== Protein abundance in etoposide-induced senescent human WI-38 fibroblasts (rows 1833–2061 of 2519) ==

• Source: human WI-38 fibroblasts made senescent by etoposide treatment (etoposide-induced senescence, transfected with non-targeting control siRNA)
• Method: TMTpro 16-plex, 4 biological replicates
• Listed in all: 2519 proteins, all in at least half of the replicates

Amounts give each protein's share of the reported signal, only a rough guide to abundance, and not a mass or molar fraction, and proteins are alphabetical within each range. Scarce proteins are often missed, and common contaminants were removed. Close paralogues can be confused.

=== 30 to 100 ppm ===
ABI1 (Abl interactor 1) [Q8IZP0]; ACSF2 (Medium-chain acyl-CoA ligase ACSF2, mitochondrial) [Q96CM8]; AMPD3 (AMP deaminase 3) [Q01432]; BIN1 (Myc box-dependent-interacting protein 1) [O00499]; CCAR2 (Cell cycle and apoptosis regulator protein 2) [Q8N163]; CHID1 (Chitinase domain-containing protein 1) [Q9BWS9]; CHMP4B (Charged multivesicular body protein 4b) [Q9H444]; COPZ1 (Coatomer subunit zeta-1) [P61923]; EIF4E2 (Eukaryotic translation initiation factor 4E type 2) [O60573]; FAM162A (Protein FAM162A) [Q96A26]; FILIP1L (Filamin A-interacting protein 1-like) [Q4L180]; FXR2 (RNA-binding protein FXR2) [P51116]; GRB2 (Growth factor receptor-bound protein 2) [P62993]; HBS1L (HBS1-like protein) [Q9Y450]; MAGT1 (Dolichyl-diphosphooligosaccharide--protein glycosyltransferase subunit MAGT1) [Q9H0U3]; MTA2 (Metastasis-associated protein MTA2) [O94776]; NAT10 (RNA cytidine acetyltransferase) [Q9H0A0]; NAXE (NAD(P)H-hydrate epimerase) [Q8NCW5]; NDRG3 (Protein NDRG3) [Q9UGV2]; NEK7 (Serine/threonine-protein kinase Nek7) [Q8TDX7]; NRP2 (Neuropilin-2) [O60462]; NUDCD3 (NudC domain-containing protein 3) [Q8IVD9]; NUP62 (Nuclear pore glycoprotein p62) [P37198]; PC (Pyruvate carboxylase, mitochondrial) [P11498]; PDCL3 (Phosducin-like protein 3) [Q9H2J4]; PPIH (Peptidyl-prolyl cis-trans isomerase H) [O43447]; PPIL4 (Peptidyl-prolyl cis-trans isomerase-like 4) [Q8WUA2]; PRAF2 (PRA1 family protein 2) [O60831]; PRKRA (Interferon-inducible double-stranded RNA-dependent protein kinase activator A) [O75569]; PUDP (Pseudouridine-5'-phosphatase) [Q08623].
RAB3A (Ras-related protein Rab-3A) [P20336]; S100A13 (Protein S100-A13) [Q99584]; S100A8 (Protein S100-A8) [P05109]; SERPINB8 (Serpin B8) [P50452]; SERPINB9 (Serpin B9) [P50453]; SLC44A2 (Choline transporter-like protein 2) [Q8IWA5]; SLC7A5 (Large neutral amino acids transporter small subunit 1) [Q01650]; SMURF2 (E3 ubiquitin-protein ligase SMURF2) [Q9HAU4]; SNRPB2 (U2 small nuclear ribonucleoprotein B'') [P08579]; STXBP3 (Syntaxin-binding protein 3) [O00186]; SUMF2 (Inactive C-alpha-formylglycine-generating enzyme 2) [Q8NBJ7]; TM9SF3 (Transmembrane 9 superfamily member 3) [Q9HD45]; TMEM230 (Transmembrane protein 230) [Q96A57]; TNS3 (Tensin-3) [Q68CZ2]; TP53I11 (Tumor protein p53-inducible protein 11) [O14683]; UBA7 (Ubiquitin-like modifier-activating enzyme 7) [P41226]; UBE2G1 (Ubiquitin-conjugating enzyme E2 G1) [P62253]; VAMP3 (Vesicle-associated membrane protein 3) [Q15836].

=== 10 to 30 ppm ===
AAK1 (AP2-associated protein kinase 1) [Q2M2I8]; ABR (Active breakpoint cluster region-related protein) [Q12979]; ACOT1 (Acyl-coenzyme A thioesterase 1) [Q86TX2]; ACTA2 (Actin, aortic smooth muscle) [P62736]; ACTBL2 (Beta-actin-like protein 2) [Q562R1]; ACTR10 (Actin-related protein 10) [Q9NZ32]; AGO2 (Protein argonaute-2) [Q9UKV8]; AKR1B15 (Aldo-keto reductase family 1 member B15) [C9JRZ8]; AP2A2 (AP-2 complex subunit alpha-2) [O94973]; ARMT1 (Damage-control phosphatase ARMT1) [Q9H993]; ATXN2L (Ataxin-2-like protein) [Q8WWM7]; BCAR1 (Breast cancer anti-estrogen resistance protein 1) [P56945]; BHMT (Betaine--homocysteine S-methyltransferase 1) [Q93088]; BICD2 (Protein bicaudal D homolog 2) [Q8TD16]; BID (BH3-interacting domain death agonist) [P55957]; BRIX1 (Ribosome biogenesis protein BRX1 homolog) [Q8TDN6]; CAMK2G (Calcium/calmodulin-dependent protein kinase type II subunit gamma) [Q13555]; CANT1 (Soluble calcium-activated nucleotidase 1) [Q8WVQ1]; CARS2 (Probable cysteine--tRNA ligase, mitochondrial) [Q9HA77]; CDH13 (Cadherin-13) [P55290]; CDK2 (Cyclin-dependent kinase 2) [P24941]; CLASP1 (CLIP-associating protein 1) [Q7Z460]; CLCC1 (Chloride channel CLIC-like protein 1) [Q96S66]; CLCN7 (H(+)/Cl(-) exchange transporter 7) [P51798]; CLEC11A (C-type lectin domain family 11 member A) [Q9Y240]; CLPTM1L (Lipid scramblase CLPTM1L) [Q96KA5]; CNRIP1 (CB1 cannabinoid receptor-interacting protein 1) [Q96F85]; COPS7A (COP9 signalosome complex subunit 7a) [Q9UBW8].
CORO2B (Coronin-2B) [Q9UQ03]; CPT1A (Carnitine O-palmitoyltransferase 1, liver isoform) [P50416]; CSNK2B (Casein kinase II subunit beta) [P67870]; CYBRD1 (Plasma membrane ascorbate-dependent reductase CYBRD1) [Q53TN4]; DAGLB (Diacylglycerol lipase-beta) [Q8NCG7]; DDX27 (Probable ATP-dependent RNA helicase DDX27) [Q96GQ7]; DDX46 (Probable ATP-dependent RNA helicase DDX46) [Q7L014]; DERL1 (Derlin-1) [Q9BUN8]; DHRS4 (Dehydrogenase/reductase SDR family member 4) [Q9BTZ2]; DNAJC5 (DnaJ homolog subfamily C member 5) [Q9H3Z4]; DNPH1 (5-hydroxymethyl-dUMP N-hydrolase) [O43598]; DPP9 (Dipeptidyl peptidase 9) [Q86TI2]; DRG1 (Developmentally-regulated GTP-binding protein 1) [Q9Y295]; EDIL3 (EGF-like repeat and discoidin I-like domain-containing protein 3) [O43854]; EFL1 (Elongation factor-like GTPase 1) [Q7Z2Z2]; EIF4H (Eukaryotic translation initiation factor 4H) [Q15056]; EMC8 (ER membrane protein complex subunit 8) [O43402]; EML2 (Echinoderm microtubule-associated protein-like 2) [O95834]; EOGT (EGF domain-specific O-linked N-acetylglucosamine transferase) [Q5NDL2]; ERGIC3 (Endoplasmic reticulum-Golgi intermediate compartment protein 3) [Q9Y282]; EXOC1 (Exocyst complex component 1) [Q9NV70]; EXOC5 (Exocyst complex component 5) [O00471]; FAHD2A (Oxaloacetate tautomerase FAHD2A, mitochondrial) [Q96GK7]; FBLIM1 (Filamin-binding LIM protein 1) [Q8WUP2]; FEN1 (Flap endonuclease 1) [P39748]; FMR1 (Fragile X messenger ribonucleoprotein 1) [Q06787]; GAK (Cyclin-G-associated kinase) [O14976]; GALNT1 (Polypeptide N-acetylgalactosaminyltransferase 1) [Q10472].
GAPVD1 (GTPase-activating protein and VPS9 domain-containing protein 1) [Q14C86]; GBP2 (Guanylate-binding protein 2) [P32456]; GLO1 (Lactoylglutathione lyase) [Q04760]; GMDS (GDP-mannose 4,6 dehydratase) [O60547]; GMPPB (Mannose-1-phosphate guanylyltransferase catalytic subunit beta) [Q9Y5P6]; GNE (Bifunctional UDP-N-acetylglucosamine 2-epimerase/N-acetylmannosamine kinase) [Q9Y223]; GPAA1 (GPI-anchor transamidase component GPAA1) [O43292]; GPR89B (Golgi pH regulator B) [P0CG08]; GTPBP1 (GTP-binding protein 1) [O00178]; HDAC2 (Histone deacetylase 2) [Q92769]; HIBADH (3-hydroxyisobutyrate dehydrogenase, mitochondrial) [P31937]; HIP1R (Huntingtin-interacting protein 1-related protein) [O75146]; HLA-B (HLA class I histocompatibility antigen, B alpha chain) [P01889]; IDE (Insulin-degrading enzyme) [P14735]; IDH3A (Isocitrate dehydrogenase [NAD] subunit alpha, mitochondrial) [P50213]; IFT25 (Intraflagellar transport protein 25 homolog) [Q9Y547]; IFT27 (Intraflagellar transport protein 27 homolog) [Q9BW83]; INPP1 (Inositol polyphosphate 1-phosphatase) [P49441]; INPPL1 (Phosphatidylinositol 3,4,5-trisphosphate 5-phosphatase 2) [O15357]; ISOC1 (Isochorismatase domain-containing protein 1) [Q96CN7]; IST1 (IST1 homolog) [P53990]; JAGN1 (Protein jagunal homolog 1) [Q8N5M9]; KLC2 (Kinesin light chain 2) [Q9H0B6]; KPNA3 (Importin subunit alpha-4) [O00505]; LRRC17 (Leucine-rich repeat-containing protein 17) [Q8N6Y2]; LRSAM1 (E3 ubiquitin-protein ligase LRSAM1) [Q6UWE0]; LTBP1 (Latent-transforming growth factor beta-binding protein 1) [Q14766]; MANF (Mesencephalic astrocyte-derived neurotrophic factor) [P55145].
MCU (Calcium uniporter protein, mitochondrial) [Q8NE86]; METAP1 (Methionine aminopeptidase 1) [P53582]; MRPL4 (Large ribosomal subunit protein uL4m) [Q9BYD3]; MRPS31 (Small ribosomal subunit protein mS31) [Q92665]; MTHFD2 (Bifunctional methylenetetrahydrofolate dehydrogenase/cyclohydrolase, mitochondrial) [P13995]; MTREX (Exosome RNA helicase MTR4) [P42285]; MYO1E (Unconventional myosin-Ie) [Q12965]; NAGLU (Alpha-N-acetylglucosaminidase) [P54802]; NAPG (Gamma-soluble NSF attachment protein) [Q99747]; NASP (Nuclear autoantigenic sperm protein) [P49321]; NCK1 (SH2/SH3 adapter protein NCK1) [P16333]; NDUFA10 (NADH dehydrogenase [ubiquinone] 1 alpha subcomplex subunit 10, mitochondrial) [O95299]; NDUFA6 (NADH dehydrogenase [ubiquinone] 1 alpha subcomplex subunit 6) [P56556]; NEDD8 (Ubiquitin-like protein NEDD8) [Q15843]; NLN (Neurolysin, mitochondrial) [Q9BYT8]; NOP56 (Nucleolar protein 56) [O00567]; NT5DC1 (5'-nucleotidase domain-containing protein 1) [Q5TFE4]; NUCB1 (Nucleobindin-1) [Q02818]; NUFIP2 (FMR1-interacting protein NUFIP2) [Q7Z417]; OAS2 (2'-5'-oligoadenylate synthase 2) [P29728]; OAS3 (2'-5'-oligoadenylate synthase 3) [Q9Y6K5]; OGFR (Opioid growth factor receptor) [Q9NZT2]; OSBPL1A (Oxysterol-binding protein-related protein 1) [Q9BXW6]; PCK2 (Phosphoenolpyruvate carboxykinase [GTP], mitochondrial) [Q16822]; PELO (Protein pelota homolog) [Q9BRX2]; PES1 (Pescadillo homolog) [O00541]; PEX11B (Peroxisomal membrane protein 11B) [O96011]; PIEZO1 (Piezo-type mechanosensitive ion channel component 1) [Q92508].
PIGT (GPI-anchor transamidase component PIGT) [Q969N2]; PNN (Pinin) [Q9H307]; PNPLA6 (Patatin-like phospholipase domain-containing protein 6) [Q8IY17]; PON2 (Serum paraoxonase/arylesterase 2) [Q15165]; PPA2 (Inorganic pyrophosphatase 2, mitochondrial) [Q9H2U2]; PPCS (Phosphopantothenate--cysteine ligase) [Q9HAB8]; PPP1CC (Serine/threonine-protein phosphatase PP1-gamma catalytic subunit) [P36873]; PPP1R9B (Neurabin-2) [Q96SB3]; PPP2R5D (Serine/threonine-protein phosphatase 2A 56 kDa regulatory subunit delta isoform) [Q14738]; PPT1 (Palmitoyl-protein thioesterase 1) [P50897]; PRKAG1 (5'-AMP-activated protein kinase subunit gamma-1) [P54619]; PTGES2 (Prostaglandin E synthase 2) [Q9H7Z7]; PTPN12 (Tyrosine-protein phosphatase non-receptor type 12) [Q05209]; RAB23 (Ras-related protein Rab-23) [Q9ULC3]; RAB3GAP1 (Rab3 GTPase-activating protein catalytic subunit) [Q15042]; RAB3GAP2 (Rab3 GTPase-activating protein non-catalytic subunit) [Q9H2M9]; RAB4A (Ras-related protein Rab-4A) [P20338]; RABEP1 (Rab GTPase-binding effector protein 1) [Q15276]; RABEP2 (Rab GTPase-binding effector protein 2) [Q9H5N1]; RANBP3 (Ran-binding protein 3) [Q9H6Z4]; RASA1 (Ras GTPase-activating protein 1) [P20936]; RBM10 (RNA-binding protein 10) [P98175]; RETREG3 (Reticulophagy regulator 3) [Q86VR2]; RILPL1 (RILP-like protein 1) [Q5EBL4]; ROCK1 (Rho-associated protein kinase 1) [Q13464]; RPE (Ribulose-phosphate 3-epimerase) [Q96AT9]; RPL29 (Large ribosomal subunit protein eL29) [P47914]; RPL35 (Large ribosomal subunit protein uL29) [P42766].
SAMM50 (Sorting and assembly machinery component 50 homolog) [Q9Y512]; SCAMP1 (Secretory carrier-associated membrane protein 1) [O15126]; SCAMP2 (Secretory carrier-associated membrane protein 2) [O15127]; SDF2L1 (Stromal cell-derived factor 2-like protein 1) [Q9HCN8]; SETD3 (Actin-histidine N-methyltransferase) [Q86TU7]; SF1 (Splicing factor 1) [Q15637]; SF3B1 (Splicing factor 3B subunit 1) [O75533]; SGTB (Small glutamine-rich tetratricopeptide repeat-containing protein beta) [Q96EQ0]; SHFL (Shiftless antiviral inhibitor of ribosomal frameshifting protein) [Q9NUL5]; SIRPB1 (Signal-regulatory protein beta-1 isoform 3) [Q5TFQ8]; SLC25A20 (Mitochondrial carnitine/acylcarnitine carrier protein) [O43772]; SLC35B2 (Adenosine 3'-phospho 5'-phosphosulfate transporter 1) [Q8TB61]; SLTM (SAFB-like transcription modulator) [Q9NWH9]; SNRPE (Small nuclear ribonucleoprotein E) [P62304]; SNX27 (Sorting nexin-27) [Q96L92]; SON (Protein SON) [P18583]; SPECC1L (Cytospin-A) [Q69YQ0]; SPR (Sepiapterin reductase) [P35270]; STAM2 (Signal transducing adapter molecule 2) [O75886]; STAT6 (Signal transducer and activator of transcription 6) [P42226]; STIM1 (Stromal interaction molecule 1) [Q13586]; STK24 (Serine/threonine-protein kinase 24) [Q9Y6E0]; STK4 (Serine/threonine-protein kinase 4) [Q13043]; STX18 (Syntaxin-18) [Q9P2W9]; SYNE3 (Nesprin-3) [Q6ZMZ3]; SYPL1 (Synaptophysin-like protein 1) [Q16563]; TMPO (Lamina-associated polypeptide 2, isoform alpha) [P42166]; TOMM34 (Mitochondrial import receptor subunit TOM34) [Q15785].
TOR1AIP2 (Torsin-1A-interacting protein 2) [Q8NFQ8]; TP53BP1 (TP53-binding protein 1) [Q12888]; TRADD (Tumor necrosis factor receptor type 1-associated DEATH domain protein) [Q15628]; TRMT10C (tRNA methyltransferase 10 homolog C) [Q7L0Y3]; TUBB1 (Tubulin beta-1 chain) [Q9H4B7]; UBE2H (Ubiquitin-conjugating enzyme E2 H) [P62256]; UBE2Z (Ubiquitin-conjugating enzyme E2 Z) [Q9H832]; UFL1 (E3 UFM1-protein ligase 1) [O94874]; USP7 (Ubiquitin carboxyl-terminal hydrolase 7) [Q93009]; VBP1 (Prefoldin subunit 3) [P61758]; VCAN (Versican core protein) [P13611]; VPS26C (Vacuolar protein sorting-associated protein 26C) [O14972]; WASH4P (Putative WAS protein family homolog 4) [A8MWX3].